# Mus musculus Fam83f (Protein FAM83F)

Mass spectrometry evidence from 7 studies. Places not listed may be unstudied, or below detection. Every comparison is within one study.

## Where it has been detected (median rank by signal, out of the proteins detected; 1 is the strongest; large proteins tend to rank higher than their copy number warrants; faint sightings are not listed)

- paw skin	#3700 of 6900 (2 studies, 3500 to 3900)
- colon epithelial cells	#4000 of 7300 (2 studies, 3500 to 4400)
- sciatic nerve	#4600 of 7000 (3 studies, 4000 to 4700)
- intestinal epithelial cells	#4900 of 7300 (1 study)
- pancreas	#5200 of 7900 (1 study)